S-methyl-5'-thioadenosine phosphorylase (SPAC16C9.02c), Schizosaccharomyces pombe

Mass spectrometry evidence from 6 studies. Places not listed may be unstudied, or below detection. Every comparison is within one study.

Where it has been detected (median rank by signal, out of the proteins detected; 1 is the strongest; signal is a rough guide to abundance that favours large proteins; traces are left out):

* cultured cells; rank 760 of 1800 (4 studies, 660 to 900)

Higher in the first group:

* phosphate starvation for 12 h vs phosphate-replete medium, in culture medium of Schizosaccharomyces pombe cells grown in defined synthetic medium for 12 h: 3.2-fold (n=3)

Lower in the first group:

* phosphate-free medium for 4 h vs before starvation, in Schizosaccharomyces pombe whole-cell lysates: 1.3-fold
* phosphate-free medium for 8 h vs before starvation, in Schizosaccharomyces pombe whole-cell lysates: 1.7-fold
* phosphate-free medium for 12 h vs before starvation, in Schizosaccharomyces pombe whole-cell lysates: 1.8-fold
* phosphate-free medium for 24 h vs before starvation, in Schizosaccharomyces pombe whole-cell lysates: 2.2-fold